U6 snRNA-associated Sm-like protein LSm8 (LSM8), Felis catus

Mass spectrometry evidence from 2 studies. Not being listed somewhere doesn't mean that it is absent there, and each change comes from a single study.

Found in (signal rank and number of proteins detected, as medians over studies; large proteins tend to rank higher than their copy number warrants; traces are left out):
oocytes  #770 of 3200 (1 study)
connective tissue  #850 of 1800 (1 study)
skeletal muscle  #1200 of 2100 (1 study)